## At4g01990 – Pentatricopeptide repeat-containing protein At4g01990, mitochondrial in Arabidopsis thaliana [Q93WC5]

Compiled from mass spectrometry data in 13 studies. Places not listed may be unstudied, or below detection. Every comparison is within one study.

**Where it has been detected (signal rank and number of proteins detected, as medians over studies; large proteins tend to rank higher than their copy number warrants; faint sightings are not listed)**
  embryo: no. 930 of 1900 (1 study)
  cell suspension culture: no. 2200 of 4800 (1 study)
  root: no. 2700 of 7100 (4 studies, 1800 to 3900)
  mature pollen: no. 2600 of 3700 (1 study)

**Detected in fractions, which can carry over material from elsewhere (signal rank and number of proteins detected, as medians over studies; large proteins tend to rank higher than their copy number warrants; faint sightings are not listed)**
  cell suspension culture, soluble fraction: no. 1700 of 6000 (1 study)

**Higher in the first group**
  leaves of mature rosette of Arabidopsis thaliana | ciaf1-1 mutant vs wild type Col-0 | 1.3x (n=2)
  8-day-old dark-grown seedlings of Arabidopsis thaliana | lon1-1 mutant vs wild type Col-0 | 2.4x (n=3)

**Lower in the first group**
  Arabidopsis thaliana plants | nitrogen starvation vs control with nitrogen, in atg8 nine-gene mutant | 1.7x (n=4)

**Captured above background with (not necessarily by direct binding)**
  anti-HA pull-downs from mitochondria purified from Arabidopsis thaliana | mtIF3-HA pull-down vs wild-type control pull-down | quantified only in mtIF3-HA (n=2)

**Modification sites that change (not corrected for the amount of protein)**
  S46 and/or S47 phosphorylation (Q93WC5): Arabidopsis thaliana suspension cell cultures | phosphate vs phosphate-starved | 11x higher (n=4)